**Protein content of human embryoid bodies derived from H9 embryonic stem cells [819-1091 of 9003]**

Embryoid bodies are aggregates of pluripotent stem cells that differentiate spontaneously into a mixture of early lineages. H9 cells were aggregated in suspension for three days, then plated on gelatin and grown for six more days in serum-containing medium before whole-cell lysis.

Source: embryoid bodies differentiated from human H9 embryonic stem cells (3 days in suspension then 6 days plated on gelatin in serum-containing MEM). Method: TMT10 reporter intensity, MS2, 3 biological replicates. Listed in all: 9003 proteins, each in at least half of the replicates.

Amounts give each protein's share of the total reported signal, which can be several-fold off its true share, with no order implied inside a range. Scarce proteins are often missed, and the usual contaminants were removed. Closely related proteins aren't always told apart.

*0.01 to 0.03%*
Symbol	Protein name
ABCF2	ATP-binding cassette sub-family F member 2
ACAA2	3-ketoacyl-CoA thiolase, mitochondrial
ACAT1	Acetyl-CoA acetyltransferase, mitochondrial
ACAT2	Acetyl-CoA acetyltransferase, cytosolic
ACSL4	Long-chain-fatty-acid--CoA ligase 4
ACTR3	Actin-related protein 3
ADD2	Beta-adducin
ADSL	Adenylosuccinate lyase
AFG2A	ATPase family gene 2 protein homolog A
AFG3L2	Mitochondrial inner membrane m-AAA protease component AFG3L2
AK2	Adenylate kinase 2, mitochondrial
AKAP13	A-kinase anchor protein 13
ALDH1B1	Aldehyde dehydrogenase X, mitochondrial
ALDH4A1	Delta-1-pyrroline-5-carboxylate dehydrogenase, mitochondrial
ALDOC	Fructose-bisphosphate aldolase C
ALYREF	THO complex subunit 4
ANP32A	Acidic leucine-rich nuclear phosphoprotein 32 family member A
ANXA3	Annexin A3
AP2M1	AP-2 complex subunit mu
APEX1	DNA repair nuclease/redox regulator APEX1
APMAP	Adipocyte plasma membrane-associated protein
APOE	Apolipoprotein E
ARHGAP35	Rho GTPase-activating protein 35
ARPC2	Actin-related protein 2/3 complex subunit 2
ASH2L	Set1/Ash2 histone methyltransferase complex subunit ASH2
ASMTL	Probable bifunctional dTTP/UTP pyrophosphatase/methyltransferase protein
ATP13A1	Endoplasmic reticulum transmembrane helix translocase
BIRC6	Dual E2 ubiquitin-conjugating enzyme/E3 ubiquitin-protein ligase BIRC6
BMS1	Ribosome biogenesis protein BMS1 homolog
CALM3/CALM2/CALM1	Calmodulin-3
CAPRIN1	Caprin-1
CAPZA1	F-actin-capping protein subunit alpha-1
CAPZB	F-actin-capping protein subunit beta
CARS1	Cysteine--tRNA ligase, cytoplasmic
CBS	Cystathionine beta-synthase
CCDC47	PAT complex subunit CCDC47
CD2AP	CD2-associated protein
CDC73	Parafibromin
CDH2	Cadherin-2
CDK1	Cyclin-dependent kinase 1
CHCHD3	MICOS complex subunit MIC19
CIAPIN1	Anamorsin
CLIC4	Chloride intracellular channel protein 4
CLUH	Clustered mitochondria protein homolog
COPS4	COP9 signalosome complex subunit 4
COTL1	Coactosin-like protein
CPD	Carboxypeptidase D
CPNE3	Copine-3
CPT2	Carnitine O-palmitoyltransferase 2, mitochondrial
CRABP2	Cellular retinoic acid-binding protein 2
CRMP1	Dihydropyrimidinase-related protein 1
CRYZ	Quinone oxidoreductase
CUL2	Cullin-2
CUL4A	Cullin-4A
CYFIP1	Cytoplasmic FMR1-interacting protein 1
DBNL	Drebrin-like protein
DDX39B	Spliceosome RNA helicase DDX39B
DDX50	ATP-dependent RNA helicase DDX50
DERA	Deoxyribose-phosphate aldolase
DHX30	ATP-dependent RNA helicase DHX30
DIDO1	Death-inducer obliterator 1
DIS3	Exosome complex exonuclease RRP44
DKC1	H/ACA ribonucleoprotein complex subunit DKC1
DLAT	Dihydrolipoyllysine-residue acetyltransferase component of pyruvate dehydrogenase complex, mitochondrial
DNAJC7	DnaJ homolog subfamily C member 7
DNAJC8	DnaJ homolog subfamily C member 8
DNM1L	Dynamin-1-like protein
DNTTIP2	Deoxynucleotidyltransferase terminal-interacting protein 2
EDF1	Endothelial differentiation-related factor 1
EFL1	Elongation factor-like GTPase 1
EIF2S2	Eukaryotic translation initiation factor 2 subunit 2
EIF2S3/EIF2S3B	Eukaryotic translation initiation factor 2 subunit 3
EIF3G	Eukaryotic translation initiation factor 3 subunit G
EIF3M	Eukaryotic translation initiation factor 3 subunit M
EIF5	Eukaryotic translation initiation factor 5
ELAVL1	ELAV-like protein 1
ELP1	Elongator complex protein 1
EML1	Echinoderm microtubule-associated protein-like 1
EPB41	Protein 4.1
ERLIN2	Erlin-2
ERP29	Endoplasmic reticulum resident protein 29
ETF1	Eukaryotic peptide chain release factor subunit 1
EXOC4	Exocyst complex component 4
FH	Fumarate hydratase, mitochondrial
FHL1	Four and a half LIM domains protein 1
FTO	Alpha-ketoglutarate-dependent dioxygenase FTO
FUBP3	Far upstream element-binding protein 3
FUS	RNA-binding protein FUS
GATAD2A	Transcriptional repressor p66-alpha
GDI1	Rab GDP dissociation inhibitor alpha
GFM1	Elongation factor G, mitochondrial
GIGYF2	GRB10-interacting GYF protein 2
GLRX3	Glutaredoxin-3
GNAI2	Guanine nucleotide-binding protein G(i) subunit alpha-2
GNL3	Guanine nucleotide-binding protein-like 3
GOLGA3	Golgin subfamily A member 3
GSPT1	Eukaryotic peptide chain release factor GTP-binding subunit ERF3A
GSS	Glutathione synthetase
GTPBP4	GTP-binding protein 4
H1-4	Histone H1.4
HAPLN1	Hyaluronan and proteoglycan link protein 1
HDGFL2	Hepatoma-derived growth factor-related protein 2
HECTD1	E3 ubiquitin-protein ligase HECTD1
HIBCH	3-hydroxyisobutyryl-CoA hydrolase, mitochondrial
HMGCS1	Hydroxymethylglutaryl-CoA synthase, cytoplasmic
HNRNPLL	Heterogeneous nuclear ribonucleoprotein L-like
HTT	Huntingtin
INPP5F	Phosphatidylinositide phosphatase SAC2
KDM3A	Lysine-specific demethylase 3A
KIF15	Kinesin-like protein KIF15
KRT7	Keratin, type II cytoskeletal 7
LARP7	La-related protein 7
LPP	Lipoma-preferred partner
LRRC47	Leucine-rich repeat-containing protein 47
LRRC59	Leucine-rich repeat-containing protein 59
LTN1	E3 ubiquitin-protein ligase listerin
LUC7L2	Putative RNA-binding protein Luc7-like 2
LUC7L3	Luc7-like protein 3
MAGED2	Melanoma-associated antigen D2
MAP4K4	non-specific serine/threonine protein kinase
MAT2A	S-adenosylmethionine synthase isoform type-2
METAP2	Methionine aminopeptidase 2
MIF	Macrophage migration inhibitory factor
MOB4	MOB-like protein phocein
MOV10	Helicase MOV-10
MTA2	Metastasis-associated protein MTA2
MTHFD1L	Monofunctional C1-tetrahydrofolate synthase, mitochondrial
MTR	Methionine synthase
MYH14	Myosin-14
MYLK	Myosin light chain kinase, smooth muscle
MYO18A	Unconventional myosin-XVIIIa
MYO1E	Unconventional myosin-Ie
MYO5A	Unconventional myosin-Va
NAE1	NEDD8-activating enzyme E1 regulatory subunit
NAV1	Neuron navigator 1
NCAM1	Neural cell adhesion molecule 1
NCAPG	Condensin complex subunit 3
NDC80	Kinetochore protein NDC80 homolog
NID1	Nidogen-1
NID2	Nidogen-2
NLRP2	NACHT, LRR and PYD domains-containing protein 2
NOP2	28S rRNA (cytosine(4447)-C(5))-methyltransferase
NSDHL	Sterol-4-alpha-carboxylate 3-dehydrogenase, decarboxylating
NUCB1	Nucleobindin-1
NUP155	Nuclear pore complex protein Nup155
OGA	Protein O-GlcNAcase
PACSIN2	Protein kinase C and casein kinase substrate in neurons protein 2
PALM2AKAP2	PALM2-AKAP2 fusion protein
PCK2	Phosphoenolpyruvate carboxykinase [GTP], mitochondrial
PCYOX1	Prenylcysteine oxidase 1
PDHB	Pyruvate dehydrogenase E1 component subunit beta, mitochondrial
PGM1	Phosphoglucomutase-1
PHB1	Prohibitin 1
PHF3	PHD finger protein 3
PITRM1	Presequence protease, mitochondrial
PLCB3	1-phosphatidylinositol 4,5-bisphosphate phosphodiesterase beta-3
PLIN2	Perilipin-2
PLIN3	Perilipin-3
PLRG1	Pleiotropic regulator 1
PLXNB2	Plexin-B2
POLD3	DNA polymerase delta subunit 3
POLR1A	DNA-directed RNA polymerase I subunit RPA1
PPAT	Amidophosphoribosyltransferase
PPID	Peptidyl-prolyl cis-trans isomerase D
PPP1CB	Serine/threonine-protein phosphatase PP1-beta catalytic subunit
PPP5C	Serine/threonine-protein phosphatase 5
PPP6R3	Serine/threonine-protein phosphatase 6 regulatory subunit 3
PRP4K	Serine/threonine-protein kinase PRP4 homolog
PRPF3	U4/U6 small nuclear ribonucleoprotein Prp3
PRPF4	U4/U6 small nuclear ribonucleoprotein Prp4
PRRC2A	Protein PRRC2A
PRRC2B	Protein PRRC2B
PSAP	Prosaposin
PSMA3	Proteasome subunit alpha type-3
PSMA4	Proteasome subunit alpha type-4
PSMA5	Proteasome subunit alpha type-5
PSMA7	Proteasome subunit alpha type-7
PSMC6	26S proteasome regulatory subunit 10B
PSMD12	26S proteasome non-ATPase regulatory subunit 12
PSMD6	26S proteasome non-ATPase regulatory subunit 6
PSME1	Proteasome activator complex subunit 1
PTGR1	Prostaglandin reductase 1
PTPN11	Tyrosine-protein phosphatase non-receptor type 11
PTPN23	Tyrosine-protein phosphatase non-receptor type 23
PTPRZ1	Receptor-type tyrosine-protein phosphatase zeta
PUM1	Pumilio homolog 1
PUS7	Pseudouridylate synthase 7 homolog
PXDN	Peroxidasin homolog
RAB11B	Ras-related protein Rab-11B
RAB14	Ras-related protein Rab-14
RAB3GAP1	Rab3 GTPase-activating protein catalytic subunit
RABEP1	Rab GTPase-binding effector protein 1
RANBP1	Ran-specific GTPase-activating protein
RBBP6	E3 ubiquitin-protein ligase RBBP6
RBM10	RNA-binding protein 10
RBM17	Splicing factor 45
RCN2	Reticulocalbin-2
RFC1	Replication factor C subunit 1
RNF213	E3 ubiquitin-protein ligase RNF213
RNMT	mRNA cap guanine-N(7) methyltransferase
RPL11	Large ribosomal subunit protein uL5
RPL14	Large ribosomal subunit protein eL14
RPL15	Large ribosomal subunit protein eL15
RPL17	Large ribosomal subunit protein uL22
RPL18A	Large ribosomal subunit protein eL20
RPL21	Large ribosomal subunit protein eL21
RPL26	Large ribosomal subunit protein uL24
RPL30	Large ribosomal subunit protein eL30
RPL34	Large ribosomal subunit protein eL34
RPL9	Large ribosomal subunit protein uL6
RPS11	Small ribosomal subunit protein uS17
RPS15A	Small ribosomal subunit protein uS8
RPS18	Small ribosomal subunit protein uS13
RPS6	Small ribosomal subunit protein eS6
RPS7	Small ribosomal subunit protein eS7
RPS9	Small ribosomal subunit protein uS4
RRP12	RRP12-like protein
RTF1	RNA polymerase-associated protein RTF1 homolog
RTN4	Reticulon-4
SACS	Sacsin
SAP18	Histone deacetylase complex subunit SAP18
SART1	U4/U6.U5 tri-snRNP-associated protein 1
SCRIB	Protein scribble homolog
SEC23A	Protein transport protein Sec23A
SEC24C	Protein transport protein Sec24C
SEPTIN2	Septin-2
SHTN1	Shootin-1
SIN3A	Paired amphipathic helix protein Sin3a
SMARCC2	SWI/SNF related BAF chromatin remodeling complex subunit C2
SNRPA	U1 small nuclear ribonucleoprotein A
SNRPD2	Small nuclear ribonucleoprotein Sm D2
SNW1	SNW domain-containing protein 1
SNX5	Sorting nexin-5
SRI	Sorcin
SRSF6	Serine/arginine-rich splicing factor 6
STAG2	Cohesin subunit SA-2
STRBP	Spermatid perinuclear RNA-binding protein
STT3A	Dolichyl-diphosphooligosaccharide--protein glycosyltransferase subunit STT3A
SUB1	Activated RNA polymerase II transcriptional coactivator p15
SUCLA2	Succinate--CoA ligase [ADP-forming] subunit beta, mitochondrial
TBCD	Tubulin-specific chaperone D
TBL1XR1	F-box-like/WD repeat-containing protein TBL1XR1
TCEA1	Transcription elongation factor A protein 1
TFAM	Transcription factor A, mitochondrial
TFG	Protein TFG
TLE3	Transducin-like enhancer protein 3
TPD52L2	Tumor protein D54
TPM4	Tropomyosin alpha-4 chain
TPT1	Translationally-controlled tumor protein
TRIM24	Transcription intermediary factor 1-alpha
TRIM33	E3 ubiquitin-protein ligase TRIM33
TTLL12	Tubulin--tyrosine ligase-like protein 12
TUBB2A	Tubulin beta-2A chain
UBE2O	(E3-independent) E2 ubiquitin-conjugating enzyme
UBE3A	Ubiquitin-protein ligase E3A
UMPS	Uridine 5'-monophosphate synthase
UNC45A	Protein unc-45 homolog A
UQCRC2	Cytochrome b-c1 complex subunit 2, mitochondrial
USP24	Ubiquitin carboxyl-terminal hydrolase 24
UTP14A	U3 small nucleolar RNA-associated protein 14 homolog A
VAT1	Synaptic vesicle membrane protein VAT-1 homolog
VPS13C	Intermembrane lipid transfer protein VPS13C
VPS35	Vacuolar protein sorting-associated protein 35
WAPL	Wings apart-like protein homolog
WASHC5	WASH complex subunit 5
WIZ	WIZ zinc finger
WNK1	Serine/threonine-protein kinase WNK1
XPOT	Exportin-T
YWHAH	14-3-3 protein eta
ZC3H11A	Zinc finger CCCH domain-containing protein 11A
ZC3H18	Zinc finger CCCH domain-containing protein 18
ZNF532	Zinc finger protein 532
ZW10	Centromere/kinetochore protein zw10 homolog